== Plasma metabolites in pigs two hours after blast brain injury, femur fractures and hemorrhagic shock, compared with sham ==

Male Yorkshire pigs under anesthesia had a blast traumatic brain injury, bilateral open femur fractures and a period of severe pressure-targeted hemorrhagic shock. They were then resuscitated without aortic balloon occlusion. Sham pigs underwent anesthesia and instrumentation only. Plasma taken two hours after the end of shock was analyzed by LC-MS metabolomics.

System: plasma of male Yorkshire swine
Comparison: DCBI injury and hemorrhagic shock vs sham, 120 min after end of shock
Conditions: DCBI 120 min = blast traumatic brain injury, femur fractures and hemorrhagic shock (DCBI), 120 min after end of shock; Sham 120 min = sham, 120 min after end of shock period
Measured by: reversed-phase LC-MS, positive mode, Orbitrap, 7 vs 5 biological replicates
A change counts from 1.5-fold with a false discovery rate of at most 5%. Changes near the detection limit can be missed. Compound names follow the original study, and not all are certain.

Of 83 compounds tested, 5 were higher and 1 lower in “DCBI 120 min” than in “Sham 120 min”.

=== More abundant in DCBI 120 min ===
Indole: 7.5x, 7/7 agree, q=0.005; CAR 4:0;DC: 6.5x, 7/7 agree, q=0.0001; Biliverdin: 3.3x, 7/7 agree, q=0.04; Alanine: 1.9x, 7/7 agree, q=0.009; Nicotinamide: 1.7x, 7/7 agree, q=0.04.

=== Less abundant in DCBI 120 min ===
S-Adenosylmethionine: 1.6x, 7/7 agree, q=0.008.

Indole, which is made from tryptophan by gut bacteria, is the largest increase; this fits with loss of gut barrier function after splanchnic hypoperfusion. Biliverdin, a heme breakdown product, is also raised, which may reflect fracture hematomas and reinfused blood. The dicarboxylic C4 acylcarnitine could correspond to succinyl- or methylmalonylcarnitine, since the two share a mass.